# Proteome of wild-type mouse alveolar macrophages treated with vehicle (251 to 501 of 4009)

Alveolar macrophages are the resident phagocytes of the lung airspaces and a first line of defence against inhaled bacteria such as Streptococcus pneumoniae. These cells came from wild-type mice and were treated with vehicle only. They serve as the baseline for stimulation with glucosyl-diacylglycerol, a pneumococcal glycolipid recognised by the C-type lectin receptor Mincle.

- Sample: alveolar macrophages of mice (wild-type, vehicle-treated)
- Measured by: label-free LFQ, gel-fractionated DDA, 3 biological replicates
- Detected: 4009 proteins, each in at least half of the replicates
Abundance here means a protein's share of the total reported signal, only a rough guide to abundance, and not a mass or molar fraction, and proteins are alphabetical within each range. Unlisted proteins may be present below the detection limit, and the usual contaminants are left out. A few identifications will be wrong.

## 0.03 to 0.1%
- Acaa2 3-ketoacyl-CoA thiolase, mitochondrial
- Acadvl Very long-chain specific acyl-CoA dehydrogenase, mitochondrial
- Acat1 Acetyl-CoA acetyltransferase, mitochondrial
- Acly ATP-citrate synthase
- Acox3 Peroxisomal acyl-coenzyme A oxidase 3
- Actg1 Actin, cytoplasmic 2
- Aldh2 Aldehyde dehydrogenase, mitochondrial
- Aldh9a1 4-trimethylaminobutyraldehyde dehydrogenase
- Anxa11 Annexin A11
- Ap2a2 AP-2 complex subunit alpha-2
- Ap2b1 AP-2 complex subunit beta
- Arf4 ADP-ribosylation factor 4
- Arl8b ADP-ribosylation factor-like protein 8B
- Atp5f1c ATP synthase F(1) complex subunit gamma, mitochondrial
- Atp5pd ATP synthase peripheral stalk subunit d, mitochondrial
- Atp6v1c1 V-type proton ATPase subunit C 1
- Atp6v1e1 V-type proton ATPase subunit E 1
- Cand1 Cullin-associated NEDD8-dissociated protein 1
- Capn2 Calpain-2 catalytic subunit
- Capns1 Calpain small subunit 1
- Capza1 F-actin-capping protein subunit alpha-1
- Cat Catalase
- Cct2 T-complex protein 1 subunit beta
- Cct3 T-complex protein 1 subunit gamma
- Cct4 T-complex protein 1 subunit delta
- Cct5 T-complex protein 1 subunit epsilon
- Cct6a T-complex protein 1 subunit zeta
- Cd44 CD44 antigen
- Cd9 CD9 antigen
- Cdc42 Cell division control protein 42 homolog
- Copb1 Coatomer subunit beta
- Copb2 Coatomer subunit beta'
- Cox5a Cytochrome c oxidase subunit 5A, mitochondrial
- Cs Citrate synthase, mitochondrial
- Ctsa Lysosomal protective protein
- Cybb NADPH oxidase 2
- Cyp2f2 Cytochrome P450 2F2
- Cyrib CYFIP-related Rac1 interactor B
- Dars2 Aspartate--tRNA ligase, mitochondrial
- Ddost Dolichyl-diphosphooligosaccharide--protein glycosyltransferase 48 kDa subunit
- Ddx5 Probable ATP-dependent RNA helicase DDX5
- Dhrs7b Dehydrogenase/reductase SDR family member 7B
- Dnm2 Dynamin-2
- Dusp3 Dual specificity protein phosphatase 3
- Eea1 Early endosome antigen 1
- Eef1g Elongation factor 1-gamma
- Efhd2 EF-hand domain-containing protein D2
- Ehd1 EH domain-containing protein 1
- Ehd4 EH domain-containing protein 4
- Eif3a Eukaryotic translation initiation factor 3 subunit A
- Eif3l Eukaryotic translation initiation factor 3 subunit L
- Eprs1 Bifunctional glutamate/proline--tRNA ligase
- Etfa Electron transfer flavoprotein subunit alpha, mitochondrial
- Etfb Electron transfer flavoprotein subunit beta
- Evl Ena/VASP-like protein
- Flii Protein flightless-1 homolog
- Fmnl1 Formin-like protein 1
- G6pdx Glucose-6-phosphate 1-dehydrogenase X
- Gars1 Glycine--tRNA ligase
- Glb1 Beta-galactosidase
- Gltp Glycolipid transfer protein
- Gnai2 Guanine nucleotide-binding protein G(i) subunit alpha-2
- Got2 Aspartate aminotransferase, mitochondrial
- Gpi Glucose-6-phosphate isomerase
- Gsn Gelsolin
- Gsto1 Glutathione S-transferase omega-1
- Gstp1 Glutathione S-transferase P 1
- H1-2 Histone H1.2
- H1-4 Histone H1.4
- H2ac20/Hist2h2aa1 Histone H2A type 2-C
- Hdlbp Vigilin
- Hebp1 Heme-binding protein 1
- Hexb Beta-hexosaminidase subunit beta
- Hmgb1 High mobility group protein B1
- Hnrnpa1 Heterogeneous nuclear ribonucleoprotein A1
- Hnrnpab Heterogeneous nuclear ribonucleoprotein A/B
- Hnrnpf Heterogeneous nuclear ribonucleoprotein F
- Hnrnpl Heterogeneous nuclear ribonucleoprotein L
- Hpcal1/Hpca Hippocalcin-like protein 1
- Hprt1 Hypoxanthine-guanine phosphoribosyltransferase
- Hspa4 Heat shock 70 kDa protein 4
- Hspe1 10 kDa heat shock protein, mitochondrial
- Idh2 Isocitrate dehydrogenase [NADP], mitochondrial
- Iqgap2 Ras GTPase-activating-like protein IQGAP2
- Itgal Integrin alpha-L
- Kpnb1 Importin subunit beta-1
- Krt19 Keratin, type I cytoskeletal 19
- Lamp1 Lysosome-associated membrane glycoprotein 1
- Lima1 LIM domain and actin-binding protein 1
- Lmnb1 Lamin-B1
- Lnpep Leucyl-cystinyl aminopeptidase
- Ltc4s Leukotriene C4 synthase
- Mapk3 Mitogen-activated protein kinase 3
- Mdh1 Malate dehydrogenase, cytoplasmic
- Me2 NAD-dependent malic enzyme, mitochondrial
- Mgst1 Microsomal glutathione S-transferase 1
- Mpeg1 Macrophage-expressed gene 1 protein
- Mtco2 Cytochrome c oxidase subunit 2
- Mug1 Murinoglobulin-1
- Myo1g Unconventional myosin-Ig
- Naaa N-acylethanolamine-hydrolyzing acid amidase
- Naga Alpha-N-acetylgalactosaminidase
- Ncf2 Neutrophil cytosol factor 2
- Nme2 Nucleoside diphosphate kinase B
- Npm1 Nucleophosmin
- Nsf Vesicle-fusing ATPase
- Nt5e 5'-nucleotidase
- Ostf1 Osteoclast-stimulating factor 1
- Pak2 Serine/threonine-protein kinase PAK 2
- Pald1 Paladin
- Pcyox1 Prenylcysteine oxidase 1
- Pdia6 Protein disulfide-isomerase A6
- Pdlim1 PDZ and LIM domain protein 1
- Pfkp ATP-dependent 6-phosphofructokinase, platelet type
- Pgam1 Phosphoglycerate mutase 1
- Phb1 Prohibitin 1
- Phb2 Prohibitin-2
- Phgdh D-3-phosphoglycerate dehydrogenase
- Plcg2 1-phosphatidylinositol 4,5-bisphosphate phosphodiesterase gamma-2
- Pld3 5'-3' exonuclease PLD3
- Pnp Purine nucleoside phosphorylase
- Por NADPH--cytochrome P450 reductase
- Ppp2r1a Serine/threonine-protein phosphatase 2A 65 kDa regulatory subunit A alpha isoform
- Prdx3 Thioredoxin-dependent peroxide reductase, mitochondrial
- Prdx6 Peroxiredoxin-6
- Prpf8 Pre-mRNA-processing-splicing factor 8
- Psma2 Proteasome subunit alpha type-2
- Psma5 Proteasome subunit alpha type-5
- Psma6 Proteasome subunit alpha type-6
- Psma7 Proteasome subunit alpha type-7
- Psmb2 Proteasome subunit beta type-2
- Psmb3 Proteasome subunit beta type-3
- Psmb8 Proteasome subunit beta type-8
- Psmd11 26S proteasome non-ATPase regulatory subunit 11
- Psmd2 26S proteasome non-ATPase regulatory subunit 2
- Psme1 Proteasome activator complex subunit 1
- Psme2 Proteasome activator complex subunit 2
- Ptbp1 Polypyrimidine tract-binding protein 1
- Ptma Prothymosin alpha
- Ptms Parathymosin
- Qdpr Dihydropteridine reductase
- Rab10 Ras-related protein Rab-10
- Rab2a Ras-related protein Rab-2A
- Rab32 Ras-related protein Rab-32
- Rab5c Ras-related protein Rab-5C
- Rab8b Ras-related protein Rab-8B
- Rac1 Ras-related C3 botulinum toxin substrate 1
- Rack1 Small ribosomal subunit protein RACK1
- Reep5 Receptor expression-enhancing protein 5
- Rhog Rho-related GTP-binding protein RhoG
- Rnpep Aminopeptidase B
- Rpl10/Rpl10l Large ribosomal subunit protein uL16
- Rpl13 Large ribosomal subunit protein eL13
- Rpl15 Large ribosomal subunit protein eL15
- Rpl17 Large ribosomal subunit protein uL22
- Rpl21 Large ribosomal subunit protein eL21
- Rpl24 Large ribosomal subunit protein eL24
- Rpl26 Large ribosomal subunit protein uL24
- Rpl27a Large ribosomal subunit protein uL15
- Rpl28 Large ribosomal subunit protein eL28
- Rpl30 Large ribosomal subunit protein eL30
- Rpl34 Large ribosomal subunit protein eL34
- Rpl35 Large ribosomal subunit protein uL29
- Rpl35a Large ribosomal subunit protein eL33
- Rpl5 Large ribosomal subunit protein uL18
- Rpl7 Large ribosomal subunit protein uL30
- Rpl7a Large ribosomal subunit protein eL8
- Rpl8 Large ribosomal subunit protein uL2
- Rpl9 Large ribosomal subunit protein uL6
- Rplp2 Large ribosomal subunit protein P2
- Rps11 Small ribosomal subunit protein uS17
- Rps12 Small ribosomal subunit protein eS12
- Rps19 Small ribosomal subunit protein eS19
- Rps23 Small ribosomal subunit protein uS12
- Rps24 Small ribosomal subunit protein eS24
- Rps26 Small ribosomal subunit protein eS26
- Rps3a Small ribosomal subunit protein eS1
- Rps8 Small ribosomal subunit protein eS8
- Rrbp1 Ribosome-binding protein 1
- Rtn3 Reticulon-3
- Scp2 Sterol carrier protein 2
- Sdha Succinate dehydrogenase [ubiquinone] flavoprotein subunit, mitochondrial
- Septin2 Septin-2
- Serpina1c/Serpina1a Alpha-1-antitrypsin 1-3
- Serpinb6 Serpin B6
- Sfpq Splicing factor, proline- and glutamine-rich
- Sftpa1 Pulmonary surfactant-associated protein A
- Sftpb Pulmonary surfactant-associated protein B
- Sfxn3 Sideroflexin-3
- Sh3bgrl3 SH3 domain-binding glutamic acid-rich-like protein 3
- Slc25a11 Mitochondrial 2-oxoglutarate/malate carrier protein
- Slc25a3 Solute carrier family 25 member 3
- Snrnp200 U5 small nuclear ribonucleoprotein 200 kDa helicase
- Snrpd1 Small nuclear ribonucleoprotein Sm D1
- Snx1 Sorting nexin-1
- Snx2 Sorting nexin-2
- Snx3 Sorting nexin-3
- Sod2 Superoxide dismutase [Mn], mitochondrial
- Sri Sorcin
- Srsf3 Serine/arginine-rich splicing factor 3
- Stip1 Stress-induced-phosphoprotein 1
- Svil Supervillin
- Syncrip Heterogeneous nuclear ribonucleoprotein Q
- Tmed10 Transmembrane emp24 domain-containing protein 10
- Tmem14c Transmembrane protein 14C
- Tmem43 Transmembrane protein 43
- Tpi1 Triosephosphate isomerase
- Tpt1 Translationally-controlled tumor protein
- Tufm Elongation factor Tu, mitochondrial
- Ube2l3 Ubiquitin-conjugating enzyme E2 L3
- Ube2n Ubiquitin-conjugating enzyme E2 N
- Uqcrc2 Cytochrome b-c1 complex subunit 2, mitochondrial
- Vps13c Intermembrane lipid transfer protein VPS13C
- Vps26a Vacuolar protein sorting-associated protein 26A
- Vps29 Vacuolar protein sorting-associated protein 29
- Vwa5a von Willebrand factor A domain-containing protein 5A
- Wdfy4 WD repeat- and FYVE domain-containing protein 4
- Ywhag 14-3-3 protein gamma
- Ywhah 14-3-3 protein eta

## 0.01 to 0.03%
- Arl8a ADP-ribosylation factor-like protein 8A
- Cc2d1b Coiled-coil and C2 domain-containing protein 1B
- Cct7 T-complex protein 1 subunit eta
- Cd68 Macrosialin
- Chia Acidic mammalian chitinase
- Copg1 Coatomer subunit gamma-1
- Ctsk Cathepsin K
- Dctn1 Dynactin subunit 1
- Dld Dihydrolipoyl dehydrogenase, mitochondrial
- Elob Elongin-B
- Fga Fibrinogen alpha chain
- Gpd2 Glycerol-3-phosphate dehydrogenase, mitochondrial
- Gpnmb Transmembrane glycoprotein NMB
- Grb2 Growth factor receptor-bound protein 2
- Hint1 Adenosine 5'-monophosphoramidase HINT1
- Lamtor1 Ragulator complex protein LAMTOR1
- Lrrc59 Leucine-rich repeat-containing protein 59
- Mtpn Myotrophin
- Psmd1 26S proteasome non-ATPase regulatory subunit 1
- Psmd3 26S proteasome non-ATPase regulatory subunit 3
- Rab8a Ras-related protein Rab-8A
- Rbm3 RNA-binding protein 3
- Sars1 Serine--tRNA ligase, cytoplasmic
- Sec11a Signal peptidase complex catalytic subunit SEC11A
- Septin7 Septin-7
- Sfn 14-3-3 protein sigma
- Shtn1 Shootin-1
- Smg1 Serine/threonine-protein kinase SMG1
- Tmsb4x Thymosin beta-4
- Twf2 Twinfilin-2
- Uqcrc1 Cytochrome b-c1 complex subunit 1, mitochondrial
- Vav1 Proto-oncogene vav